Title: Library-matched metabolites in culture medium of the diatom Pseudo-nitzschia subpacifica

Pseudo-nitzschia subpacifica, a marine diatom, was cultured with its associated bacteria. Dissolved organic matter was extracted from the filtered medium and analysed by untargeted LC-MS/MS. Compounds were named by matching fragment spectra to libraries, which names only a small share of what is present.

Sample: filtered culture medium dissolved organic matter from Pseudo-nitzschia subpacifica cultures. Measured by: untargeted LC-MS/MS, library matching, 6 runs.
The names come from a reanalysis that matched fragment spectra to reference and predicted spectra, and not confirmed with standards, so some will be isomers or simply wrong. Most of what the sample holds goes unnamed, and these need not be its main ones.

* Dihydroactinidiolide | seen in 6 of 6 runs
* Loliolide | seen in 6 of 6 runs
* Domoic acid | seen in 3 of 6 runs
* Lumichrome | seen in 2 of 6 runs

Domoic acid, the neurotoxin of toxic Pseudo-nitzschia, is matched in this medium. Dihydroactinidiolide and loliolide, both breakdown products of carotenoids, and lumichrome are also named.